ZMO1750 – Proteinase inhibitor I42 chagasin domain-containing protein, Zymomonas mobilis

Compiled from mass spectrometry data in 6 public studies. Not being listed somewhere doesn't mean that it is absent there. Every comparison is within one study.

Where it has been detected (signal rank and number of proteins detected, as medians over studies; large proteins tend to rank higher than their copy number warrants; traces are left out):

cultured cells | #1000 of 1500 (4 studies, 910 to 1000)

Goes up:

oxygen exposure for 15 min vs anaerobic time zero, in Zymomonas mobilis ZM4 cultures in minimal glucose medium: 1.6× (n=3)
oxygen exposure for 120 min vs anaerobic time zero, in Zymomonas mobilis ZM4 cultures in minimal glucose medium: 1.5× (n=3)
sucrose-adapted growth vs glucose growth, in cell pellets of Zymomonas mobilis ZM4 expressing Caulobacter crescentus glycosyl hydrolase GH3: 1.7× (n=3)
sucrose-adapted growth vs glucose growth, in extracellular fraction (culture supernatant) of Zymomonas mobilis ZM4 expressing Caulobacter crescentus glycosyl hydrolase GH3: 1.6× (n=3)
aerobic vs anaerobic growth, rich medium, growth phase, in Zymomonas mobilis ZM4 cells grown in rich medium with glucose: 1.8× (n=3)
aerobic vs anaerobic growth, rich medium, stationary phase, in Zymomonas mobilis ZM4 cells grown in rich medium with glucose: 1.5× (n=3)
6 h vs first sample during ammonium-limited shift to N2 fixation, in anaerobic minimal-medium cultures of Zymomonas mobilis ZM4 grown on glucose: 2.2× (n=3)

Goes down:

minimal vs rich medium, anaerobic, stationary phase, in Zymomonas mobilis ZM4 cells grown in minimal medium with glucose vs Zymomonas mobilis ZM4 cells grown in rich medium with glucose: 2.5× (n=3)
25% hydrolysate vs minimal medium, in Zymomonas mobilis ZM4 cultures grown anaerobically: 1.6× (n=3)
50% hydrolysate vs minimal medium, in Zymomonas mobilis ZM4 cultures grown anaerobically: 1.7× (n=3)